Title: Geranylgeranyl pyrophosphate synthase (al-3) in Neurospora crassa [P24322]

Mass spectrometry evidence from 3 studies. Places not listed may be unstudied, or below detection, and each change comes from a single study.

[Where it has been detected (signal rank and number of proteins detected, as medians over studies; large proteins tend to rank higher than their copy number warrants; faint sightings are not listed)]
- mycelium  no. 1200 of 3600 (1 study)
- cultured cells  no. 1600 of 3200 (2 studies, 1500 to 1600)
- conidia  no. 2300 of 3600 (1 study)